Sus scrofa CD68 (Macrosialin isoform A) [F1ST28]

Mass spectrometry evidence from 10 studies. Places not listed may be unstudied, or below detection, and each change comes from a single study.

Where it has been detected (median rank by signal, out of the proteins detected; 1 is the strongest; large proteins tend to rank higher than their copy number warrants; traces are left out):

lung  #560 of 2800 (2 studies, 460 to 670)
lung  #990 of 6100 (1 study)
blood plasma  #610 of 1000 (1 study)
proximal colon  #1200 of 3500 (1 study)
lung lower lobe  #1700 of 3200 (1 study)
liver  #2500 of 5600 (1 study)
peripheral blood mononuclear cells  #1800 of 2800 (1 study)
lung upper lobe  #1800 of 2900 (1 study)
endometrium  #2700 of 5100 (1 study)
pancreatic ductal organoids  #4600 of 8300 (1 study)

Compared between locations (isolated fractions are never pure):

gastrointestinal mucus of adult pig; jejunum vs proximal colon: 1.5-fold lower (n=3)